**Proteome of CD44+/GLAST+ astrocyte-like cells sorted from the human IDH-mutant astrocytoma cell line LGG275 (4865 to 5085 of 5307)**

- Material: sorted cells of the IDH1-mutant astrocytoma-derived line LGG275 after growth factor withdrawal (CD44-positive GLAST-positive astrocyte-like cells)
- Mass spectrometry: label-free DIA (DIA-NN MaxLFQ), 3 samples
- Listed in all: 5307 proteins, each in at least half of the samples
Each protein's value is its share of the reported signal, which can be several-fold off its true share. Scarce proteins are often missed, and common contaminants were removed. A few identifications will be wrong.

rank	gene	accession	protein_name	share (ppm)	seen_in
4865	SLC7A1	P30825	High affinity cationic amino acid transporter 1	6.3	3/3
4866	ALKBH4	Q9NXW9	Alpha-ketoglutarate-dependent dioxygenase alkB homolog 4	6.3	3/3
4867	GNL3L	Q9NVN8	Guanine nucleotide-binding protein-like 3-like protein	6.2	2/3
4868	CUEDC1	Q9NWM3	CUE domain-containing protein 1	6.2	3/3
4869	TM2D3	Q9BRN9	TM2 domain-containing protein 3	6.2	3/3
4870	UBAP2	Q5T6F2	Ubiquitin-associated protein 2	6.2	3/3
4871	SLC25A18	Q9H1K4	Mitochondrial glutamate carrier 2	6.2	3/3
4872	GNAZ	P19086	Guanine nucleotide-binding protein G(z) subunit alpha	6.2	3/3
4873	THTPA	Q9BU02	Thiamine-triphosphatase	6.1	3/3
4874	LAMB1	P07942	Laminin subunit beta-1	6.1	3/3
4875	GGCX	P38435	Vitamin K-dependent gamma-carboxylase	6.1	3/3
4876	ZYG11B	Q9C0D3	Protein zyg-11 homolog B	6.1	3/3
4877	WIPF1	O43516	WAS/WASL-interacting protein family member 1	6.1	2/3
4878	RAPH1	Q70E73	Ras-associated and pleckstrin homology domains-containing protein 1	6.1	2/3
4879	CRELD1	Q96HD1	Protein disulfide isomerase CRELD1	6.1	3/3
4880	ARHGEF26	Q96DR7	Rho guanine nucleotide exchange factor 26	6.1	3/3
4881	ABCC4	O15439	ATP-binding cassette sub-family C member 4	6.1	3/3
4882	SLU7	O95391	Pre-mRNA-splicing factor SLU7	6.1	3/3
4883	ZKSCAN8	Q15776	Zinc finger protein with KRAB and SCAN domains 8	6.1	3/3
4884	TMEM143	Q96AN5	Transmembrane protein 143	6.1	3/3
4885	DPF3	Q92784	Zinc finger protein DPF3	6.1	3/3
4886	TBC1D20	Q96BZ9	TBC1 domain family member 20	6.1	3/3
4887	ACAP2	Q15057	Arf-GAP with coiled-coil, ANK repeat and PH domain-containing protein 2	6	3/3
4888	SLC37A3	Q8NCC5	Sugar phosphate exchanger 3	6	3/3
4889	ERCC4	Q92889	DNA repair endonuclease XPF	6	3/3
4890	CCDC9	Q9Y3X0	Coiled-coil domain-containing protein 9	6	3/3
4891	CACTIN	Q8WUQ7	Splicing factor Cactin	6	3/3
4892	NGLY1	Q96IV0	Peptide-N(4)-(N-acetyl-beta-glucosaminyl)asparagine amidase	6	3/3
4893	NCKIPSD	Q9NZQ3	NCK-interacting protein with SH3 domain	6	3/3
4894	BRAT1	Q6PJG6	Integrator complex assembly factor BRAT1	5.9	3/3
4895	ARL15	Q9NXU5	ADP-ribosylation factor-like protein 15	5.9	3/3
4896	IFT81	Q8WYA0	Intraflagellar transport protein 81 homolog	5.9	3/3
4897	MAPK7	Q13164	Mitogen-activated protein kinase 7	5.9	3/3
4898	STK11IP	Q8N1F8	Serine/threonine-protein kinase 11-interacting protein	5.9	3/3
4899	OCRL	Q01968	Inositol polyphosphate 5-phosphatase OCRL	5.9	3/3
4900	RABGGTA	Q92696	Geranylgeranyl transferase type-2 subunit alpha	5.9	2/3
4901	GPATCH8	Q9UKJ3	G patch domain-containing protein 8	5.9	3/3
4902	TACC1	O75410	Transforming acidic coiled-coil-containing protein 1	5.9	3/3
4903	KANSL2	Q9H9L4	KAT8 regulatory NSL complex subunit 2	5.9	2/3
4904	CENPA	P49450	Histone H3-like centromeric protein A	5.8	2/3
4905	CCDC43	Q96MW1	Coiled-coil domain-containing protein 43	5.8	2/3
4906	TSPAN31	Q12999	Tetraspanin-31	5.8	3/3
4907	UCK1	Q9HA47	Uridine-cytidine kinase 1	5.8	3/3
4908	DDX51	Q8N8A6	ATP-dependent RNA helicase DDX51	5.8	3/3
4909	INTS7	Q9NVH2	Integrator complex subunit 7	5.8	3/3
4910	STARD3	Q14849	StAR-related lipid transfer protein 3	5.8	2/3
4911	OSTF1	Q92882	Osteoclast-stimulating factor 1	5.8	3/3
4912	PFKFB3	Q16875	6-phosphofructo-2-kinase/fructose-2,6-bisphosphatase 3	5.8	3/3
4913	ZNF865	P0CJ78	Zinc finger protein 865	5.8	3/3
4914	RPP38	P78345	Ribonuclease P protein subunit p38	5.8	3/3
4915	PHRF1	Q9P1Y6	PHD and RING finger domain-containing protein 1	5.8	2/3
4916	MRS2	Q9HD23	Magnesium transporter MRS2 homolog, mitochondrial	5.8	3/3
4917	KBTBD11	O94819	Kelch repeat and BTB domain-containing protein 11	5.8	3/3
4918	RFX1	P22670	MHC class II regulatory factor RFX1	5.8	3/3
4919	MED24	O75448	Mediator of RNA polymerase II transcription subunit 24	5.8	3/3
4920	TPD52	P55327	Tumor protein D52	5.7	3/3
4921	SLC67A1	Q96BI1	Solute carrier family 67 member A1	5.7	3/3
4922	NCEH1	Q6PIU2	Neutral cholesterol ester hydrolase 1	5.7	2/3
4923	OGFOD2	Q6N063	2-oxoglutarate and iron-dependent oxygenase domain-containing protein 2	5.7	3/3
4924	HIRIP3	Q9BW71	HIRA-interacting protein 3	5.7	3/3
4925	VAV3	Q9UKW4	Guanine nucleotide exchange factor VAV3	5.7	3/3
4926	CDC27	P30260	Cell division cycle protein 27 homolog	5.7	3/3
4927	CNOT8	Q9UFF9	CCR4-NOT transcription complex subunit 8	5.7	3/3
4928	SELENOO	Q9BVL4	Protein adenylyltransferase SelO, mitochondrial	5.7	3/3
4929	ARMC9	Q7Z3E5	LisH domain-containing protein ARMC9	5.7	3/3
4930	SMARCAD1	Q9H4L7	SWI/SNF-related matrix-associated actin-dependent regulator of chromatin subfamily A containing DEAD/H box 1	5.7	3/3
4931	MAPDA	Q6DHV7	N6-Methyl-AMP deaminase	5.6	3/3
4932	NOA1	Q8NC60	Nitric oxide-associated protein 1	5.6	2/3
4933	TCF20	Q9UGU0	Transcription factor 20	5.6	3/3
4934	FGFR1	P11362	Fibroblast growth factor receptor 1	5.6	3/3
4935	NKAP	Q8N5F7	NF-kappa-B-activating protein	5.6	3/3
4936	PNMA1	Q8ND90	Paraneoplastic antigen Ma1	5.6	3/3
4937	RPF1	Q9H9Y2	Ribosome production factor 1	5.6	3/3
4938	RBM19	Q9Y4C8	Probable RNA-binding protein 19	5.6	3/3
4939	CCNL1	Q9UK58	Cyclin-L1	5.6	2/3
4940	BSDC1	Q9NW68	BSD domain-containing protein 1	5.6	3/3
4941	KCTD18	Q6PI47	BTB/POZ domain-containing protein KCTD18	5.6	3/3
4942	UBL3	O95164	Ubiquitin-like protein 3	5.6	3/3
4943	ZNF608	Q9ULD9	Zinc finger protein 608	5.6	3/3
4944	URB2	Q14146	Unhealthy ribosome biogenesis protein 2 homolog	5.6	3/3
4945	LIFR	P42702	Leukemia inhibitory factor receptor	5.5	3/3
4946	COX18	Q8N8Q8	Cytochrome c oxidase assembly protein COX18, mitochondrial	5.5	2/3
4947	LRCH2	Q5VUJ6	Leucine-rich repeat and calponin homology domain-containing protein 2	5.5	3/3
4948	GCC1	Q96CN9	GRIP and coiled-coil domain-containing protein 1	5.5	3/3
4949	ANKS1A	Q92625	Ankyrin repeat and SAM domain-containing protein 1A	5.5	3/3
4950	TRIM21	P19474	E3 ubiquitin-protein ligase TRIM21	5.5	3/3
4951	DCAF5	Q96JK2	DDB1- and CUL4-associated factor 5	5.4	3/3
4952	RPS6KB1	P23443	Ribosomal protein S6 kinase beta-1	5.4	3/3
4953	RIPK2	O43353	Receptor-interacting serine/threonine-protein kinase 2	5.4	3/3
4954	TYW1B/TYW1	Q6NUM6	S-adenosyl-L-methionine-dependent tRNA 4-demethylwyosine synthase TYW1B	5.4	3/3
4955	OSBPL3	Q9H4L5	Oxysterol-binding protein-related protein 3	5.4	3/3
4956	NOM1	Q5C9Z4	Nucleolar MIF4G domain-containing protein 1	5.4	3/3
4957	TDP1	Q9NUW8	Tyrosyl-DNA phosphodiesterase 1	5.4	3/3
4958	NRAP	Q86VF7	Nebulin-related-anchoring protein	5.4	2/3
4959	BTBD2	Q9BX70	BTB/POZ domain-containing protein 2	5.4	3/3
4960	ZNFX1	Q9P2E3	NFX1-type zinc finger-containing protein 1	5.4	3/3
4961	DTWD2	Q8NBA8	tRNA-uridine aminocarboxypropyltransferase 2	5.4	3/3
4962	YAF2	Q8IY57	YY1-associated factor 2	5.3	2/3
4963	LRBA	P50851	Lipopolysaccharide-responsive and beige-like anchor protein	5.3	3/3
4964	ZC3H7B	Q9UGR2	Zinc finger CCCH domain-containing protein 7B	5.3	2/3
4965	CRADD	P78560	Death domain-containing protein CRADD	5.3	3/3
4966	MCMBP	Q9BTE3	Mini-chromosome maintenance complex-binding protein	5.3	3/3
4967	MSTO1	Q9BUK6	Protein misato homolog 1	5.3	3/3
4968	RPP40	O75818	Ribonuclease P protein subunit p40	5.3	3/3
4969	NSL1	Q96IY1	Kinetochore-associated protein NSL1 homolog	5.3	3/3
4970	ABHD3	Q8WU67	Phospholipase ABHD3	5.3	3/3
4971	PCF11	O94913	Pre-mRNA cleavage complex 2 protein Pcf11	5.2	3/3
4972	BOD1	Q96IK1	Biorientation of chromosomes in cell division protein 1	5.2	3/3
4973	PPFIBP2	Q8ND30	Liprin-beta-2	5.2	2/3
4974	SMIM13	P0DJ93	Small integral membrane protein 13	5.2	3/3
4975	TUBGCP4	Q9UGJ1	Gamma-tubulin complex component 4	5.2	3/3
4976	STX10	O60499	Syntaxin-10	5.2	3/3
4977	TXNIP	Q9H3M7	Thioredoxin-interacting protein	5.2	2/3
4978	POLR2I	P36954	DNA-directed RNA polymerase II subunit RPB9	5.2	3/3
4979	RBM47	A0AV96	RNA-binding protein 47	5.2	2/3
4980	DROSHA	Q9NRR4	Ribonuclease 3	5.2	2/3
4981	KMT2A	Q03164	Histone-lysine N-methyltransferase 2A	5.1	3/3
4982	STEEP1	Q9H5V9	STING ER exit protein	5.1	3/3
4983	CIAO2B	Q9Y3D0	Cytosolic iron-sulfur assembly component 2B	5.1	3/3
4984	PIK3CA	P42336	Phosphatidylinositol 4,5-bisphosphate 3-kinase catalytic subunit alpha isoform	5.1	3/3
4985	CBX6	O95503	Chromobox protein homolog 6	5.1	2/3
4986	DNAAF10	Q96MX6	Dynein axonemal assembly factor 10	5.1	3/3
4987	BICD2	Q8TD16	Protein bicaudal D homolog 2	5.1	3/3
4988	ELP2	Q6IA86	Elongator complex protein 2	5.1	3/3
4989	TRIAP1	O43715	TP53-regulated inhibitor of apoptosis 1	5.1	2/3
4990	MMTAG2	Q9BU76	Multiple myeloma tumor-associated protein 2	5.1	3/3
4991	PRCC	Q92733	Proline-rich protein PRCC	5.1	2/3
4992	TMEM38A	Q9H6F2	Trimeric intracellular cation channel type A	5.1	3/3
4993	AKAP1	Q92667	A-kinase anchor protein 1, mitochondrial	5.1	3/3
4994	PHF21A	Q96BD5	PHD finger protein 21A	5.1	2/3
4995	CTTNBP2	Q8WZ74	Cortactin-binding protein 2	5.1	3/3
4996	TAF1	P21675	Transcription initiation factor TFIID subunit 1	5	3/3
4997	GTPBP6	O43824	Putative GTP-binding protein 6	5	3/3
4998	PWWP3A	Q2TAK8	PWWP domain-containing DNA repair factor 3A	5	3/3
4999	PCDHB10/PCDHB9	Q9UN67	Protocadherin beta-10	4.9	3/3
5000	HIRA	P54198	Protein HIRA	4.9	3/3
5001	NCS1	P62166	Neuronal calcium sensor 1	4.9	3/3
5002	PDZD8	Q8NEN9	PDZ domain-containing protein 8	4.9	3/3
5003	USF2	Q15853	Upstream stimulatory factor 2	4.9	3/3
5004	ZNF280C	Q8ND82	Zinc finger protein 280C	4.9	3/3
5005	PHF8	Q9UPP1	Histone lysine demethylase PHF8	4.9	3/3
5006	FAM76B	Q5HYJ3	Protein FAM76B	4.9	2/3
5007	PIK3R1	P27986	Phosphatidylinositol 3-kinase regulatory subunit alpha	4.9	3/3
5008	TTC17	Q96AE7	Tetratricopeptide repeat protein 17	4.9	2/3
5009	DHX57	Q6P158	Putative ATP-dependent RNA helicase DHX57	4.9	3/3
5010	MAZ	P56270	Myc-associated zinc finger protein	4.8	3/3
5011	FCHSD2	O94868	F-BAR and double SH3 domains protein 2	4.8	2/3
5012	PCM1	Q15154	Pericentriolar material 1 protein	4.8	3/3
5013	FBXO44	Q9H4M3	F-box only protein 44	4.8	3/3
5014	HEATR6	Q6AI08	HEAT repeat-containing protein 6	4.8	3/3
5015	FADS1	O60427	Acyl-CoA (8-3)-desaturase	4.8	3/3
5016	COPRS	Q9NQ92	Coordinator of PRMT5 and differentiation stimulator	4.8	2/3
5017	ANAPC5	Q9UJX4	Anaphase-promoting complex subunit 5	4.8	3/3
5018	NLE1	Q9NVX2	Notchless protein homolog 1	4.8	3/3
5019	DDI2	Q5TDH0	Protein DDI1 homolog 2	4.8	3/3
5020	COMTD1	Q86VU5	Catechol O-methyltransferase domain-containing protein 1	4.8	3/3
5021	PIK3CB	P42338	Phosphatidylinositol 4,5-bisphosphate 3-kinase catalytic subunit beta isoform	4.7	3/3
5022	TRIM32	Q13049	E3 ubiquitin-protein ligase TRIM32	4.7	2/3
5023	SIK3	Q9Y2K2	Serine/threonine-protein kinase SIK3	4.7	2/3
5024	TRMT1	Q9NXH9	tRNA (guanine(26)-N(2))-dimethyltransferase	4.7	3/3
5025	SEMA5A	Q13591	Semaphorin-5A	4.7	3/3
5026	TTC21B	Q7Z4L5	Tetratricopeptide repeat protein 21B	4.7	3/3
5027	TMPPE	Q6ZT21	Transmembrane protein with metallophosphoesterase domain	4.7	3/3
5028	AKAP17A	Q02040	A-kinase anchor protein 17A	4.7	3/3
5029	ARMC6	Q6NXE6	Armadillo repeat-containing protein 6	4.7	3/3
5030	OSCP1	Q8WVF1	Protein OSCP1	4.6	3/3
5031	TMF1	P82094	TATA element modulatory factor	4.6	3/3
5032	SESN2	P58004	Sestrin-2	4.6	2/3
5033	LRCH1	Q9Y2L9	Leucine-rich repeat and calponin homology domain-containing protein 1	4.6	3/3
5034	MSH3	P20585	DNA mismatch repair protein Msh3	4.6	3/3
5035	MORC2	Q9Y6X9	ATPase MORC2	4.6	3/3
5036	KANSL1	Q7Z3B3	KAT8 regulatory NSL complex subunit 1	4.5	3/3
5037	CCNY	Q8ND76	Cyclin-Y	4.5	2/3
5038	ZNF451	Q9Y4E5	E3 SUMO-protein ligase ZNF451	4.5	2/3
5039	INTS4	Q96HW7	Integrator complex subunit 4	4.5	3/3
5040	IFT74	Q96LB3	Intraflagellar transport protein 74 homolog	4.5	3/3
5041	MAGED1	Q9Y5V3	Melanoma-associated antigen D1	4.5	3/3
5042	MAP2K3	P46734	Dual specificity mitogen-activated protein kinase kinase 3	4.5	3/3
5043	MTMR10	Q9NXD2	Myotubularin-related protein 10	4.5	3/3
5044	CCNH	P51946	Cyclin-H	4.4	3/3
5045	WWC1	Q8IX03	Protein KIBRA	4.4	3/3
5046	ZBTB21	Q9ULJ3	Zinc finger and BTB domain-containing protein 21	4.4	3/3
5047	CMSS1	Q9BQ75	Protein CMSS1	4.4	2/3
5048	ABCA3	Q99758	Phospholipid-transporting ATPase ABCA3	4.4	3/3
5049	HECA	Q9UBI9	Headcase protein homolog	4.4	2/3
5050	UTP25	Q68CQ4	U3 small nucleolar RNA-associated protein 25 homolog	4.4	2/3
5051	NSMCE2	Q96MF7	E3 SUMO-protein ligase NSE2	4.4	3/3
5052	CLASRP	Q8N2M8	CLK4-associating serine/arginine rich protein	4.4	3/3
5053	PHACTR4	Q8IZ21	Phosphatase and actin regulator 4	4.3	2/3
5054	AGRN	O00468	Agrin	4.3	3/3
5055	CCDC59	Q9P031	Thyroid transcription factor 1-associated protein 26	4.3	3/3
5056	DPH6	Q7L8W6	Diphthine--ammonia ligase	4.3	2/3
5057	LRRN1	Q6UXK5	Leucine-rich repeat neuronal protein 1	4.3	3/3
5058	FZD3	Q9NPG1	Frizzled-3	4.3	3/3
5059	POMK	Q9H5K3	Protein O-mannose kinase	4.3	3/3
5060	ACTR6	Q9GZN1	Actin-related protein 6	4.3	3/3
5061	NKTR	P30414	NK-tumor recognition protein	4.2	2/3
5062	NCOR1	O75376	Nuclear receptor corepressor 1	4.2	3/3
5063	RANBP6	O60518	Ran-binding protein 6	4.2	3/3
5064	ORC5	O43913	Origin recognition complex subunit 5	4.2	3/3
5065	ERF	P50548	ETS domain-containing transcription factor ERF	4.2	3/3
5066	DNTTIP1	Q9H147	Deoxynucleotidyltransferase terminal-interacting protein 1	4.2	3/3
5067	JMJD7	P0C870	Bifunctional peptidase and (3S)-lysyl hydroxylase JMJD7	4.2	3/3
5068	SYNRG	Q9UMZ2	Synergin gamma	4.2	2/3
5069	UIMC1	Q96RL1	BRCA1-A complex subunit RAP80	4.2	2/3
5070	KAT8	Q9H7Z6	Histone acetyltransferase KAT8	4.2	2/3
5071	AKAP13	Q12802	A-kinase anchor protein 13	4.2	2/3
5072	VPS37A	Q8NEZ2	Vacuolar protein sorting-associated protein 37A	4.2	3/3
5073	MMAA	Q8IVH4	Methylmalonic aciduria type A protein, mitochondrial	4.1	3/3
5074	HEATR5B	Q9P2D3	HEAT repeat-containing protein 5B	4.1	3/3
5075	SH3D19	Q5HYK7	SH3 domain-containing protein 19	4.1	2/3
5076	VPS13D	Q5THJ4	Intermembrane lipid transfer protein VPS13D	4.1	3/3
5077	TJAP1	Q5JTD0	Tight junction-associated protein 1	4.1	3/3
5078	NAA40	Q86UY6	N-alpha-acetyltransferase 40	4.1	3/3
5079	ZER1	Q7Z7L7	Protein zer-1 homolog	4.1	3/3
5080	TXLNG	Q9NUQ3	Gamma-taxilin	4.1	2/3
5081	MIEF1	Q9NQG6	Mitochondrial dynamics protein MIEF1	4.1	3/3
5082	TNFRSF21	O75509	Tumor necrosis factor receptor superfamily member 21	4.1	3/3
5083	NEDD4	P46934	E3 ubiquitin-protein ligase NEDD4	4	3/3
5084	ASCC2	Q9H1I8	Activating signal cointegrator 1 complex subunit 2	4	3/3
5085	REPIN1	Q9BWE0	DNA-binding protein REPIN1	4	3/3